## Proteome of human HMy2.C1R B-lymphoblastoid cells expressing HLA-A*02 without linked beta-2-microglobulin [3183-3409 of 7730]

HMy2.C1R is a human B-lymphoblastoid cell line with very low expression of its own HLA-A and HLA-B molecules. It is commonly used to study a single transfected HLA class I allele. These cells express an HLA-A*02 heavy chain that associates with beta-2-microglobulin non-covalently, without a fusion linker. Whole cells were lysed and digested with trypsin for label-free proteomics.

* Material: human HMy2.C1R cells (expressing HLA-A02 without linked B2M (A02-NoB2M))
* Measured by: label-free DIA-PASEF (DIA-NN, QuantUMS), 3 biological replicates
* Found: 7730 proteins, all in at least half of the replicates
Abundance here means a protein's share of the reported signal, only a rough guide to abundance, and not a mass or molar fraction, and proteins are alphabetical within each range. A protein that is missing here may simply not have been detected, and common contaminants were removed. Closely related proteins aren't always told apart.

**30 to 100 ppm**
* AARSD1 – Alanyl-tRNA editing protein Aarsd1 [Q9BTE6]
* ABHD11 – sn-1-specific diacylglycerol lipase ABHD11 [Q8NFV4]
* ACY1 – Aminoacylase-1 [Q03154]
* ADD3 – Gamma-adducin [Q9UEY8]
* AHCTF1 – Protein ELYS [Q8WYP5]
* AKAP9 – A-kinase anchor protein 9 [Q99996]
* AKT1 – RAC-alpha serine/threonine-protein kinase [P31749]
* AKT1S1 – Proline-rich AKT1 substrate 1 [Q96B36]
* ALDH5A1 – Succinate-semialdehyde dehydrogenase, mitochondrial [P51649]
* ALG2 – Alpha-1,3/1,6-mannosyltransferase ALG2 [Q9H553]
* ANKRD44 – Serine/threonine-protein phosphatase 6 regulatory ankyrin repeat subunit B [Q8N8A2]
* ANO6 – Anoctamin-6 [Q4KMQ2]
* ARFGAP3 – ADP-ribosylation factor GTPase-activating protein 3 [Q9NP61]
* ARHGAP35 – Rho GTPase-activating protein 35 [Q9NRY4]
* ARMC8 – Armadillo repeat-containing protein 8 [Q8IUR7]
* ASCC3 – Activating signal cointegrator 1 complex subunit 3 [Q8N3C0]
* ATM – Serine-protein kinase ATM [Q13315]
* ATP11C – Phospholipid-transporting ATPase IG [Q8NB49]
* ATP5MJ – ATP synthase F(0) complex subunit j, mitochondrial [P56378]
* BACC1 – BPTF-associated chromatin complex component 1 [Q8IXM2]
* BCL2L13 – Bcl-2-like protein 13 [Q9BXK5]
* BORCS5 – BLOC-1-related complex subunit 5 [Q969J3]
* CAMK2G – Calcium/calmodulin-dependent protein kinase type II subunit gamma [Q13555]
* CARS2 – Probable cysteine--tRNA ligase, mitochondrial [Q9HA77]
* CCDC134 – Coiled-coil domain-containing protein 134 [Q9H6E4]
* CCDC86 – Coiled-coil domain-containing protein 86 [Q9H6F5]
* CD55 – Complement decay-accelerating factor [P08174]
* CDKN2AIP – CDKN2A-interacting protein [Q9NXV6]
* CEP170 – Centrosomal protein of 170 kDa [Q5SW79]
* CERS2 – Ceramide synthase 2 [Q96G23]
* CERT1 – Ceramide transfer protein [Q9Y5P4]
* CETN2 – Centrin-2 [P41208]
* CGN – Cingulin [Q9P2M7]
* CLCN7 – H(+)/Cl(-) exchange transporter 7 [P51798]
* CNK3/IPCEF1 – CNK3/IPCEF1 fusion protein [G9CGD6]
* CNOT11 – CCR4-NOT transcription complex subunit 11 [Q9UKZ1]
* CNOT2 – CCR4-NOT transcription complex subunit 2 [Q9NZN8]
* COMMD4 – COMM domain-containing protein 4 [Q9H0A8]
* CTCF – Transcriptional repressor CTCF [P49711]
* CTSA – Lysosomal protective protein [P10619]
* CTU2 – Cytoplasmic tRNA 2-thiolation protein 2 [Q2VPK5]
* CWC27 – Spliceosome-associated protein CWC27 homolog [Q6UX04]
* CYBC1 – Cytochrome b-245 chaperone 1 [Q9BQA9]
* CYTH3 – Cytohesin-3 [O43739]
* DCTN3 – Dynactin subunit 3 [O75935]
* DCTN5 – Dynactin subunit 5 [Q9BTE1]
* DCTN6 – Dynactin subunit 6 [O00399]
* DDAH1 – N(G),N(G)-dimethylarginine dimethylaminohydrolase 1 [O94760]
* DDX59 – Probable ATP-dependent RNA helicase DDX59 [Q5T1V6]
* DFFB – DNA fragmentation factor subunit beta [O76075]
* DGKE – Diacylglycerol kinase epsilon [P52429]
* DHX29 – ATP-dependent RNA helicase DHX29 [Q7Z478]
* DMAP1 – DNA methyltransferase 1-associated protein 1 [Q9NPF5]
* DNAJC10 – DnaJ homolog subfamily C member 10 [Q8IXB1]
* DNM1 – Dynamin-1 [Q05193]
* DOCK6 – Dedicator of cytokinesis protein 6 [Q96HP0]
* DPH1 – 2-(3-amino-3-carboxypropyl)histidine synthase subunit 1 [Q9BZG8]
* DUS2 – tRNA-dihydrouridine(20) synthase [NAD(P)+]-like [Q9NX74]
* DUSP12 – Dual specificity protein phosphatase 12 [Q9UNI6]
* EDEM3 – ER degradation-enhancing alpha-mannosidase-like protein 3 [Q9BZQ6]
* ELMOD2 – ELMO domain-containing protein 2 [Q8IZ81]
* ELP1 – Elongator complex protein 1 [O95163]
* EPG5 – Ectopic P granules protein 5 homolog [Q9HCE0]
* ERCC4 – DNA repair endonuclease XPF [Q92889]
* ERLEC1 – Endoplasmic reticulum lectin 1 [Q96DZ1]
* EXOC1 – Exocyst complex component 1 [Q9NV70]
* EXOSC1 – Exosome complex component CSL4 [Q9Y3B2]
* EXOSC3 – Exosome complex component RRP40 [Q9NQT5]
* FAM91A1 – Protein FAM91A1 [Q658Y4]
* FLNB – Filamin-B [O75369]
* FUT8 – Alpha-(1,6)-fucosyltransferase [Q9BYC5]
* GABARAP – Gamma-aminobutyric acid receptor-associated protein [O95166]
* GADD45GIP1 – Large ribosomal subunit protein mL64 [Q8TAE8]
* GGA2 – ADP-ribosylation factor-binding protein GGA2 [Q9UJY4]
* GOLIM4 – Golgi integral membrane protein 4 [O00461]
* GOSR2 – Golgi SNAP receptor complex member 2 [O14653]
* GSK3A – Glycogen synthase kinase-3 alpha [P49840]
* HERC4 – Probable E3 ubiquitin-protein ligase HERC4 [Q5GLZ8]
* HGS – Hepatocyte growth factor-regulated tyrosine kinase substrate [O14964]
* HIP1R – Huntingtin-interacting protein 1-related protein [O75146]
* HMG20A – High mobility group protein 20A [Q9NP66]
* IFIT2 – Interferon-induced protein with tetratricopeptide repeats 2 [P09913]
* INPP1 – Inositol polyphosphate 1-phosphatase [P49441]
* INPPL1 – Phosphatidylinositol 3,4,5-trisphosphate 5-phosphatase 2 [O15357]
* INTS4 – Integrator complex subunit 4 [Q96HW7]
* ITGAL – Integrin alpha-L [P20701]
* ITSN2 – Intersectin-2 [Q9NZM3]
* KAT7 – Histone acetyltransferase KAT7 [O95251]
* KIAA0930 – Uncharacterized protein KIAA0930 [Q6ICG6]
* KIF11 – Kinesin-like protein KIF11 [P52732]
* KIF14 – Kinesin-like protein KIF14 [Q15058]
* KIF1B – Kinesin-like protein KIF1B [O60333]
* KRR1 – KRR1 small subunit processome component homolog [Q13601]
* LACTB – Serine beta-lactamase-like protein LACTB, mitochondrial [P83111]
* LEMD3 – Inner nuclear membrane protein Man1 [Q9Y2U8]
* LIMD1 – LIM domain-containing protein 1 [Q9UGP4]
* LRRC57 – Leucine-rich repeat-containing protein 57 [Q8N9N7]
* LSM7 – U6 snRNA-associated Sm-like protein LSm7 [Q9UK45]
* LTN1 – E3 ubiquitin-protein ligase listerin [O94822]
* MAN2A1 – Alpha-mannosidase 2 [Q16706]
* MAP1S – Microtubule-associated protein 1S [Q66K74]
* MAP2K6 – Dual specificity mitogen-activated protein kinase kinase 6 [P52564]
* MAPK9 – Mitogen-activated protein kinase 9 [P45984]
* MAU2 – MAU2 chromatid cohesion factor homolog [Q9Y6X3]
* MCCC1 – Methylcrotonoyl-CoA carboxylase subunit alpha, mitochondrial [Q96RQ3]
* MCU – Calcium uniporter protein, mitochondrial [Q8NE86]
* MDC1 – Mediator of DNA damage checkpoint protein 1 [Q14676]
* ME1 – NADP-dependent malic enzyme [P48163]
* MECP2 – Methyl-CpG-binding protein 2 [P51608]
* MED4 – Mediator of RNA polymerase II transcription subunit 4 [Q9NPJ6]
* MEF2C – Myocyte-specific enhancer factor 2C [Q06413]
* MIPEP – Mitochondrial intermediate peptidase [Q99797]
* MON2 – Protein MON2 homolog [Q7Z3U7]
* MORF4L1 – Mortality factor 4-like protein 1 [Q9UBU8]
* MRPL43 – Large ribosomal subunit protein mL43 [Q8N983]
* MRPL47 – Large ribosomal subunit protein uL29m [Q9HD33]
* MRPL48 – Large ribosomal subunit protein mL48 [Q96GC5]
* MRPL58 – Large ribosomal subunit protein mL62 [Q14197]
* MRPL9 – Large ribosomal subunit protein bL9m [Q9BYD2]
* MRPS2 – Small ribosomal subunit protein uS2m [Q9Y399]
* MRPS26 – Small ribosomal subunit protein mS26 [Q9BYN8]
* MTCH1 – Mitochondrial carrier homolog 1 [Q9NZJ7]
* MYCBP2 – E3 ubiquitin-protein ligase MYCBP2 [O75592]
* NADSYN1 – Glutamine-dependent NAD(+) synthetase [Q6IA69]
* NBN – Nibrin [O60934]
* NCDN – Neurochondrin [Q9UBB6]
* NCOA3 – Nuclear receptor coactivator 3 [Q9Y6Q9]
* NCSTN – Nicastrin [Q92542]
* NDUFB7 – NADH dehydrogenase [ubiquinone] 1 beta subcomplex subunit 7 [P17568]
* NDUFB8 – NADH dehydrogenase [ubiquinone] 1 beta subcomplex subunit 8, mitochondrial [O95169]
* NDUFS5 – NADH dehydrogenase [ubiquinone] iron-sulfur protein 5 [O43920]
* NEK6 – Serine/threonine-protein kinase Nek6 [Q9HC98]
* NEMP1 – Nuclear envelope integral membrane protein 1 [O14524]
* NKRF – NF-kappa-B-repressing factor [O15226]
* NLN – Neurolysin, mitochondrial [Q9BYT8]
* NLRX1 – NLR family member X1 [Q86UT6]
* NPC1 – NPC intracellular cholesterol transporter 1 [O15118]
* NUDT4 – Diphosphoinositol polyphosphate phosphohydrolase 2 [Q9NZJ9]
* NUFIP2 – FMR1-interacting protein NUFIP2 [Q7Z417]
* OGDHL – 2-oxoglutarate dehydrogenase-like, mitochondrial [Q9ULD0]
* OXR1 – Oxidation resistance protein 1 [Q8N573]
* PCBP3 – Poly(rC)-binding protein 3 [P57721]
* PDIA5 – Protein disulfide-isomerase A5 [Q14554]
* PDK3 – [Pyruvate dehydrogenase (acetyl-transferring)] kinase isozyme 3, mitochondrial [Q15120]
* PDLIM5 – PDZ and LIM domain protein 5 [Q96HC4]
* PELO – Protein pelota homolog [Q9BRX2]
* PLRG1 – Pleiotropic regulator 1 [O43660]
* PLSCR1 – Phospholipid scramblase 1 [O15162]
* POLR2M – DNA-directed RNA polymerase II subunit GRINL1A [P0CAP2]
* PPCDC – Phosphopantothenoylcysteine decarboxylase [Q96CD2]
* PPP1R13L – RelA-associated inhibitor [Q8WUF5]
* PTER – N-acetyltaurine hydrolase [Q96BW5]
* PTRHD1 – Putative peptidyl-tRNA hydrolase PTRHD1 [Q6GMV3]
* QRICH1 – Transcriptional regulator QRICH1 [Q2TAL8]
* QTRT1 – Queuine tRNA-ribosyltransferase catalytic subunit 1 [Q9BXR0]
* RAB4A – Ras-related protein Rab-4A [P20338]
* RABEPK – Rab9 effector protein with kelch motifs [Q7Z6M1]
* RABGGTA – Geranylgeranyl transferase type-2 subunit alpha [Q92696]
* RABGGTB – Geranylgeranyl transferase type-2 subunit beta [P53611]
* RBBP9 – Serine hydrolase RBBP9 [O75884]
* RBM19 – Probable RNA-binding protein 19 [Q9Y4C8]
* RBM27 – RNA-binding protein 27 [Q9P2N5]
* RCBTB1 – RCC1 and BTB domain-containing protein 1 [Q8NDN9]
* RGS14 – Regulator of G-protein signaling 14 [O43566]
* RHOT1 – Mitochondrial Rho GTPase 1 [Q8IXI2]
* RIMOC1 – RAB7A-interacting MON1-CCZ1 complex subunit 1 [A6NDU8]
* RNF20 – E3 ubiquitin-protein ligase BRE1A [Q5VTR2]
* RPRD1A – Regulation of nuclear pre-mRNA domain-containing protein 1A [Q96P16]
* RRAGA – Ras-related GTP-binding protein A [Q7L523]
* RRM2 – Ribonucleoside-diphosphate reductase subunit M2 [P31350]
* RRP8 – Ribosomal RNA-processing protein 8 [O43159]
* SACS – Sacsin [Q9NZJ4]
* SAP30BP – SAP30-binding protein [Q9UHR5]
* SCO2 – Protein SCO2 homolog, mitochondrial [O43819]
* SCOC – Short coiled-coil protein [Q9UIL1]
* SCRN2 – Secernin-2 [Q96FV2]
* SCYL1 – N-terminal kinase-like protein [Q96KG9]
* SELENOT – Thioredoxin reductase-like selenoprotein T [P62341]
* SHMT1 – Serine hydroxymethyltransferase, cytosolic [P34896]
* SLC27A4 – Long-chain fatty acid transport protein 4 [Q6P1M0]
* SLC4A7 – Sodium bicarbonate cotransporter 3 [Q9Y6M7]
* SLC7A1 – High affinity cationic amino acid transporter 1 [P30825]
* SNX15 – Sorting nexin-15 [Q9NRS6]
* SNX6 – Sorting nexin-6 [Q9UNH7]
* SPEN – Msx2-interacting protein [Q96T58]
* SPIRE1 – Protein spire homolog 1 [Q08AE8]
* SSNA1 – Microtubule nucleation factor SSNA1 [O43805]
* STAT5B – Signal transducer and activator of transcription 5B [P51692]
* SUPT4H1 – Transcription elongation factor SPT4 [P63272]
* TANK – TRAF family member-associated NF-kappa-B activator [Q92844]
* TBC1D13 – TBC1 domain family member 13 [Q9NVG8]
* TBC1D9B – TBC1 domain family member 9B [Q66K14]
* TFB2M – Dimethyladenosine transferase 2, mitochondrial [Q9H5Q4]
* TGOLN2 – Trans-Golgi network integral membrane protein 2 [O43493]
* THOC7 – THO complex subunit 7 [Q6I9Y2]
* THYN1 – Thymocyte nuclear protein 1 [Q9P016]
* TIMM8A – Mitochondrial import inner membrane translocase subunit Tim8 A [O60220]
* TMED1 – Transmembrane emp24 domain-containing protein 1 [Q13445]
* TMEM101 – Transmembrane protein 101 [Q96IK0]
* TMEM41A – Transmembrane protein 41A [Q96HV5]
* TMOD1 – Tropomodulin-1 [P28289]
* TNFRSF4 – Tumor necrosis factor receptor superfamily member 4 [P43489]
* TNKS1BP1 – 182 kDa tankyrase-1-binding protein [Q9C0C2]
* TOR4A – Torsin-4A [Q9NXH8]
* TPRKB – EKC/KEOPS complex subunit TPRKB [Q9Y3C4]
* TRAF2 – TNF receptor-associated factor 2 [Q12933]
* TRAPPC1 – Trafficking protein particle complex subunit 1 [Q9Y5R8]
* TRMT1 – tRNA (guanine(26)-N(2))-dimethyltransferase [Q9NXH9]
* TUBGCP2 – Gamma-tubulin complex component 2 [Q9BSJ2]
* TYMP – Thymidine phosphorylase [P19971]
* UBE2L6 – Ubiquitin/ISG15-conjugating enzyme E2 L6 [O14933]
* VAV1 – Proto-oncogene vav [P15498]
* VIPAS39 – Spermatogenesis-defective protein 39 homolog [Q9H9C1]
* VPS33B – Vacuolar protein sorting-associated protein 33B [Q9H267]
* VPS45 – Vacuolar protein sorting-associated protein 45 [Q9NRW7]
* WARS2 – Tryptophan--tRNA ligase, mitochondrial [Q9UGM6]
* WASH6P – WAS protein family homolog 6 [Q9NQA3]
* WDFY1 – WD repeat and FYVE domain-containing protein 1 [Q8IWB7]
* WDR41 – WD repeat-containing protein 41 [Q9HAD4]
* WDR47 – WD repeat-containing protein 47 [O94967]
* XIAP – E3 ubiquitin-protein ligase XIAP [P98170]
* YTHDC1 – YTH domain-containing protein 1 [Q96MU7]
* ZFC3H1 – Zinc finger C3H1 domain-containing protein [O60293]
* ZMYM3 – Zinc finger MYM-type protein 3 [Q14202]
* ZNF638 – Zinc finger protein 638 [Q14966]
* ZNHIT6 – Box C/D snoRNA protein 1 [Q9NWK9]
* ZNRD2 – Protein ZNRD2 [O60232]